## Mt-co2 – Cytochrome c oxidase subunit 2 in Rattus norvegicus [P00406]

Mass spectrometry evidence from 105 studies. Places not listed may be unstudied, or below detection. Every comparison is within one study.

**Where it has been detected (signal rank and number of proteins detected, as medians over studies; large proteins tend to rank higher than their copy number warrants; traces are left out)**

  kidney  #38 of 4000 (6 studies, 23 to 130)
  kidney tubules  #56 of 5900 (1 study)
  spinal cord  #56 of 5500 (4 studies, 30 to 150)
  glomerulus  #60 of 6200 (1 study)
  skeletal muscle  #52 of 2600 (2 studies, 38 to 66)
  heart  #47 of 2100 (12 studies, middle half 36 to 74)
  testis  #62 of 3000 (4 studies, 53 to 74)
  primary hepatocytes  #57 of 2200 (1 study)
  muscle  #47 of 1400 (1 study)
  submandibular gland  #88 of 4700 (1 study)
  heart left ventricle  #72 of 2800 (5 studies, 23 to 200)
  brain  #78 of 3000 (8 studies, middle half 44 to 130)
  left ventricle  #110 of 5400 (1 study)
  atrial cardiomyocytes  #98 of 4400 (1 study)
  nucleus accumbens  #130 of 5900 (2 studies, 95 to 170)
  heart ventricle  #82 of 2100 (1 study)
  right ventricle  #110 of 3200 (2 studies, 72 to 150)
  hippocampus  #130 of 3100 (9 studies, middle half 89 to 500)
  right atrium  #190 of 5700 (1 study)
  left atrium  #200 of 5600 (1 study)
  cultured neuronal cells  #230 of 6300 (1 study)
  trigeminal ganglion  #210 of 4800 (1 study)
  neocortex  #170 of 3300 (1 study)
  biotube graft  #130 of 1600 (1 study)
  lung  #240 of 5100 (3 studies, 49 to 260)
  cerebral cortex  #230 of 3900 (1 study)
  gastrocnemius muscle  #74 of 400 (1 study)
  blood  #140 of 1400 (1 study)
  plantaris muscle  #130 of 1100 (1 study)
  cochlea  #170 of 2000 (1 study)
  prostate  #240 of 3900 (1 study)
  spleen  #200 of 2600 (1 study)
  medial amygdala  #270 of 4500 (1 study)
  liver  #260 of 3000 (12 studies, middle half 110 to 420)
  oligodendrocyte precursor cells  #280 of 3400 (1 study)
  colon  #210 of 1800 (1 study)
  tibialis anterior muscle  #130 of 640 (1 study)
  medial prefrontal cortex  #360 of 4500 (1 study)
  INS-1E cells  #450 of 6300 (2 studies, 91 to 820)
  periodontal ligament  #83 of 190 (1 study)
  bone marrow mesenchymal stromal cells  #580 of 7300 (1 study)
  NR8383 macrophages  #260 of 1300 (1 study)
  INS-1 832/13 cells  #410 of 3200 (1 study)
  ovary  #370 of 2400 (1 study)
  C6 cells  #250 of 1100 (2 studies, 130 to 370)
  NR8383 cells  #470 of 3700 (2 studies, 340 to 600)
  cortical neurons  #460 of 3300 (2 studies, 390 to 540)
  frontal cortex  #560 of 4800 (1 study)
  cardiomyocytes  #530 of 3000 (3 studies, 82 to 1100)
  astrocytes  #480 of 2200 (2 studies, 160 to 790)
  cardiomyocyte-neuron co-culture  #570 of 2500 (1 study)
  INS-1 cells  #900 of 5000 (1 study)
  RCS cells  #770 of 3400 (1 study)
  PC12 cells  #980 of 3600 (1 study)
  cardiac fibroblasts  #880 of 2800 (1 study)
  lateral septum  #1100 of 3800 (1 study)
  neurointermediate lobe of pituitary  #1900 of 7000 (1 study)
  primitive heart tube  #3800 of 7100 (1 study)
  heart primordium  #4200 of 7200 (1 study)

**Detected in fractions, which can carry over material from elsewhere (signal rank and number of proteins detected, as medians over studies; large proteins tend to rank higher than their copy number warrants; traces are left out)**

  INS-1E cells, nucleus  #7 of 9300 (1 study)
  kidney, mitochondria  #14 of 810 (1 study)
  spermatids, manchette  #25 of 1700 (1 study)
  INS-1E cells, membranes  #170 of 9300 (1 study)
  hippocampus, synaptosomes  #82 of 2100 (1 study)
  liver, microsomes  #150 of 5400 (1 study)
  heart, mitochondria  #82 of 790 (1 study)
  right ventricle, mitochondria  #160 of 2500 (1 study)
  striatum, membranes  #180 of 2400 (1 study)
  prefrontal cortex, synaptosomes  #290 of 1800 (1 study)
  hippocampus, synaptoneurosomes  #480 of 3800 (1 study)
  cardiomyocytes, membranes and myofilaments  #420 of 1500 (1 study)

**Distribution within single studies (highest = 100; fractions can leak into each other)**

  heart 100, skeletal muscle 48, kidney 28, brain 27, down to lung 5
  kidney 100, skeletal muscle 85, testis 36, lung 11
  microvascular fragment spheroids 100, tumor cell spheroids 71, angiotumoroids 14
  fractions of INS-1E cells: nucleus 100, whole 8, membranes 7, cytoplasm 1

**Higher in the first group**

  membrane-enriched fraction of rat L6 myoblast cell line differentiated into myotubes; 3 days of differentiation vs undifferentiated myoblasts: 1.3x (n=3)
  liver of rats; ZSF1 obese HFpEF vs WKY control: 1.7x (n=5)

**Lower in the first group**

  angiotumoroids of primary rat breast tumor cells co-cultured with adipose-derived microvascular fragments in low-attachment culture vs spheroids of primary rat breast tumor cells grown in low-attachment culture; angiotumoroid (tumor cells plus microvascular fragments) vs tumor cell spheroid: 5.2x (n=4)
  angiotumoroids of primary rat breast tumor cells co-cultured with adipose-derived microvascular fragments in low-attachment culture vs spheroids of rat adipose-derived microvascular fragments grown in low-attachment culture; angiotumoroid (tumor cells plus microvascular fragments) vs microvascular fragment spheroid: 7.2x (n=4)
  heart tissue of rats; myocardial infarction vs sham operation, 15 days after operation: 1.6x (n=3)
  heart tissue of rats; 15 days vs day of myocardial infarction, untreated: 1.6x (n=3)

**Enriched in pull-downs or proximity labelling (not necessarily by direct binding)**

  RFP-Trap pull-downs from neonatal rat ventricular myocytes; PDE2A2-mCherry pull-down vs mCherry alone: 4.7x (n=3)
  RFP-Trap pull-downs from neonatal rat ventricular myocytes; PDE3A1-mCherry pull-down vs mCherry alone: 2.3x (n=3)

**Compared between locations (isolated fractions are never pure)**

  Rattus norvegicus; brain vs liver: 1.7x higher (n=3)
  Rattus norvegicus; cardiac fibroblasts vs cardiomyocytes: 2.3x lower (n=3)
  femoral bone tissue of rats; defect callus with scaffold vs contralateral bone, diabetic rats, 21 days: 1.4x lower (n=4)
  Rattus norvegicus INS-1E cells; cytoplasm vs total lysate: 96x lower (n=3)
  Rattus norvegicus INS-1E cells; nucleus vs total lysate: 12x higher (n=3)
  Rattus norvegicus; kidney vs lung: 6.5x higher (n=8, technical repeats)
  Rattus norvegicus; kidney vs liver: 1.7x higher (n=3)
  heart tissue of rats; left atrium vs left ventricle: 2.8x lower (n=3)
  Rattus norvegicus; lung vs kidney: 9.3x lower (n=4)
  Rattus norvegicus; skeletal muscle vs liver, both fresh frozen: 4.4x higher (n=4)
  Rattus norvegicus; testis vs kidney: 2.7x lower (n=4)